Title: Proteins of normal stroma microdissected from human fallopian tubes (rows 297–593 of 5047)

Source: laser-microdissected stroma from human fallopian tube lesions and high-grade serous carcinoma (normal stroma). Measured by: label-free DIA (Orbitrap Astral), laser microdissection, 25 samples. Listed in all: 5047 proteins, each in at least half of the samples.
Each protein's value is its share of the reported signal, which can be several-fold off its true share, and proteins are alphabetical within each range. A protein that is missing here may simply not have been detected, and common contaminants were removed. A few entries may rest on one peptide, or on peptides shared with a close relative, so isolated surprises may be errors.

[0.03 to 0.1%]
A1BG; ACAT1; ACO2; ACTA1; ACTN1; ACTR3; ADD1; ADD3; ADH1B; ADH5; AEBP1; AGRN; AGT; AHDC1; AK1; AK3; AKR1A1; ALDH7A1; ALDH9A1; AMBP; ANXA1; AP2B1; API5; APMAP; APOB.
ARF3/ARF1; ARG1; ARHGAP1; ARHGDIA; ARPC5; ATP1A1; ATP1B1; ATP2A2; ATP5F1C; ATP5PO; AZGP1; BCAM; BLMH; C1QA; C4BPA; CA1; CALR; CAND1; CAP1; CAPN1; CAPZB; CAT; CAV1; CAVIN3; CCS.
CCT3; CCT7; CD44; CD81; CDH13; CNDP2; CNP; COL2A1; COPA; CORO1A; COX5B; COX6C; CRABP2; CRYZ; CSTB; CYBRD1; CYFIP1; DDX1; DPT; DSP; DYNC1H1; EEF1A1/EEF1A1P5; EEF1D; EHD1; EHD4.
ELAVL1; EPB41L2; ERLIN2; FBLN1; FBLN5; FERMT2; FHL1; GDI1; GET3; GIMAP4; GLUD1; GNA11; GNL1; GOT2; GPI; GPNMB; GSN; GSR; GSTK1; GSTO1; HADH; HDGF; HK1; HNRNPDL; HNRNPH3.
HNRNPL; HNRNPUL2; HRG; HSD17B10; HSPD1; HYOU1; IGHV3-23; IGHV3-7; IGKV2-28/IGKV2D-28; IGLL5; IGLV1-47; ILF2; ILK; IQGAP1; ITGB1; ITIH2; ITIH4; KANK2; KHSRP; KRT7; LAMA5; LAMC1; LMAN1; LMAN2; LMNB1.
LPP; LRG1; LRP1; LRRC47; MACROH2A1; MAP4; MECP2; MLEC; MVP; MYLK; MYOF; NAGK; NID1; NONO; NPM1; OTUB1; P4HB; PA2G4; PABPC1; PALM; PARK7; PDAP1; PDCD4; PDIA4; PGAM1.
PGD; PGLS; PGRMC2; PHB2; PHGDH; PPP2CB/PPP2CA; PPP2R1A; PRDX2; PRKCSH; PSMA1; PSMB1; PSMC1; PTBP1; PTGIS; PTK7; PTPRN; PURA; PYGB; RALY; RPL10A; RPL13A; RPL14; RPL24; RPL26/RPL26L1; RPL35.
RPL9; RPLP0; RPS13; RPS15A; RPS19; RPS2; RPS20; RPSA; RUVBL2; S100A4; SAMHD1; SCARB2; SEC11A; SEC23A; SEPTIN9; SERPINB6; SERPINB9; SERPINF1; SLC25A24; SND1; SNTB2; SNX18; SORBS3; SPON1; SRI.
SRSF7; STIP1; STOM; TAF1; TMED9; TMPO; TMT1A; TNS1; TPM3; TPPP3; TUBB6; TXNDC5; UBE2I; UBE2N; VAT1; VCP; VPS26A; YWHAG; ZYX.

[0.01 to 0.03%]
AHNAK2; AK2; AKAP12; AKR7A2; ANP32B; AP2A1; ASPN; ATP5PB; ATP6V0D1; CAPN2; CCT8; CLIC1; CLIC4; CNN3; CRIP2; CYCS; DCAF7; DDAH1; ECM1; EEF1G; ETFB.
F2; FLNB; G6PD; GBE1; GLOD4; GNAS; GPX3; H2BC12/H2BC12L/H2BC5/…; HDAC2; IGHV3OR16-9; ILF3; ISOC1; ISYNA1; ITGB4; KPNB1; LANCL1; NDRG2; NDUFB4; NID2; NME2P1; NOP58.
NPEPPS; NT5E; NUTF2; PALLD; PDCD6IP; PDLIM1; PGM5; PRAF2; PRKDC; PSMB2; PSMD5; PSPC1; PTBP2; RAB14; RPL11; RPL15; RPL38; RPS23; RPS7; S100A13; SBF1.
SEC22B; SEPTIN11; SFPQ; SMC1A; SNRPE; SRSF1; SSB; SSR1; SSR4; SYNPO2; U2AF2; UQCRFS1; URB1; VDAC1; YWHAQ.